PSMF1 (Proteasome inhibitor PI31 subunit) in Macaca fascicularis

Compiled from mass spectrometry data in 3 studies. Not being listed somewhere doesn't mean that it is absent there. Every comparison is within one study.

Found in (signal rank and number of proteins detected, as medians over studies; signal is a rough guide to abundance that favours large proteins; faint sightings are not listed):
* spinal cord: rank 2000 of 5200 (1 study)
* cerebral cortex: rank 2600 of 5300 (1 study)
* liver: rank 2400 of 4300 (1 study)

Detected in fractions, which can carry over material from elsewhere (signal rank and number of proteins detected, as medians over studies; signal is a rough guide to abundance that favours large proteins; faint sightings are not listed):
* cerebral cortex, synaptosomes: rank 1200 of 7900 (1 study)